## Mus musculus Rhbdd3 (Rhomboid domain-containing protein 3)

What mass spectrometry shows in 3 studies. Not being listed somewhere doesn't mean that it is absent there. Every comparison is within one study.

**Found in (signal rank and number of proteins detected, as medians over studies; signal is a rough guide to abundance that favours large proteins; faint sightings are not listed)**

round spermatids  rank 2500 of 6100 (2 studies, 1700 to 3200)
testis  rank 4300 of 8400 (1 study)

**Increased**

round spermatids vs late diplotene spermatocytes [sorted male germ cells from mouse testis]: 1.6× (n=3)
zygotene vs leptotene spermatocytes [sorted male germ cells from mouse testis]: 3.5× (n=3)